Title: PE O-38:2

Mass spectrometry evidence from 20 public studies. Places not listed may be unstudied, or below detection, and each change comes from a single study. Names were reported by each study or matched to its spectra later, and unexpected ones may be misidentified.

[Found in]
blood serum (Mus musculus) [2 studies]
duodenum (Canis lupus familiaris) [1 study]
ileum (Canis lupus familiaris) [1 study]
colon (Canis lupus familiaris) [1 study]
rectum (Canis lupus familiaris) [1 study]
K562 cells (Homo sapiens) [1 study]
blood plasma (Homo sapiens) [1 study]
HCT116 cells (Homo sapiens) [1 study]
brain organoids (Homo sapiens) [1 study]
HEK293T cells (Homo sapiens) [1 study]
A375 cells (Homo sapiens) [1 study]
MIA PaCa-2 cells (Homo sapiens) [1 study]
frontal cortex (Homo sapiens) [1 study]
RCC4 cells (Homo sapiens) [1 study]
whole animal (Metacarcinus magister) [1 study]
epididymal adipose tissue (Mus musculus) [1 study]
cerebral cortex (Mus musculus) [1 study]
liver (Mus musculus) [1 study]
skeletal muscle (Mus musculus) [1 study]
RAW264.7 cells (Mus musculus) [1 study]
heart (Mus musculus) [1 study]
brain (Mus musculus) [1 study]
spinal cord (Mus musculus) [1 study]
blood plasma (Mus musculus) [1 study]
blood serum (Rattus norvegicus) [1 study]

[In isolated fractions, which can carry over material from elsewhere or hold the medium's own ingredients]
frontal cortex, extracellular vesicles (Homo sapiens) [1 study]
RAW264.7 cells, dense microsomes (Mus musculus) [1 study]
RAW264.7 cells, mitochondria (Mus musculus) [1 study]
RAW264.7 cells, nucleus (Mus musculus) [1 study]
RAW264.7 cells, plasma membrane (Mus musculus) [1 study]

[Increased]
ranolazine vs no ranolazine, in vemurafenib-resistant cells — human A375 melanoma cells — 2.7× (n=4)
outer layer of 3D spheroid vs 2D monolayer — human HCT 116 colon carcinoma cells — 1.5× (n=4)
high cholesterol/high fat diet vs normal diet, both wild type — thioglycollate-elicited peritoneal macrophages of male mice — 1.6× (n=9)
high cholesterol/high fat diet vs normal diet, both Ldlr knockout — thioglycollate-elicited peritoneal macrophages of male mice — 1.7× (n=9)

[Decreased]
vemurafenib-resistant vs parental — human A375 melanoma cells — 2.7× (n=4)
Cre-positive (Myrf loss) vs Cre-negative, 6 weeks after tamoxifen — brain of Plp1-iCKO-Myrf mice — 1.9× (n=3)
Cre-positive (Myrf loss) vs Cre-negative, 12 weeks after tamoxifen — brain of Plp1-iCKO-Myrf mice — 4.8× (n=5)
Cre-positive (Myrf loss) vs Cre-negative, 18 weeks after tamoxifen — brain of Plp1-iCKO-Myrf mice — 3.6× (n=6)
Cre-positive (Myrf loss) vs Cre-negative, 24 weeks after tamoxifen — brain of Plp1-iCKO-Myrf mice — 2.6× (n=4)
Cre-positive (Myrf loss) vs Cre-negative, 12 weeks after tamoxifen — spinal cord of Plp1-iCKO-Myrf mice — 7.4× (n=5)
Cre-positive (Myrf loss) vs Cre-negative, 18 weeks after tamoxifen — spinal cord of Plp1-iCKO-Myrf mice — 11× (n=8)
Cre-positive (Myrf loss) vs Cre-negative, 24 weeks after tamoxifen — spinal cord of Plp1-iCKO-Myrf mice — 8.8× (n=3)